Trypanosoma cruzi C4B63_6g98 RNA uridylyltransferase

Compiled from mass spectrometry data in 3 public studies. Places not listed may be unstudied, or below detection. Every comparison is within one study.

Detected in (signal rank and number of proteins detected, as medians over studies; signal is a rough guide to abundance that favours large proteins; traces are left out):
- cultured cells (Trypanosoma cruzi with Rattus norvegicus) — no. 890 of 3100 (1 study)
- cultured cells — no. 1600 of 3200 (1 study)
- trypomastigotes — no. 1400 of 2300 (1 study)

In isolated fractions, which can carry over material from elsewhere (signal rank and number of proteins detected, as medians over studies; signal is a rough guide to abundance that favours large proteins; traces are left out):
- cultured cells, soluble fraction — no. 500 of 2000 (1 study)

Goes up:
- Trypanosoma cruzi Sylvio X10 amastigotes purified from infected H9-C2 cardiomyocyte cultures vs Trypanosoma cruzi Sylvio X10 epimastigotes from axenic culture; amastigotes vs epimastigotes: 2.2-fold (n=4)
- Trypanosoma cruzi Sylvio X10 cell culture-derived trypomastigotes from infected H9-C2 cardiomyocyte cultures vs Trypanosoma cruzi Sylvio X10 epimastigotes from axenic culture; cell-derived trypomastigotes vs epimastigotes: 1.8-fold (n=4)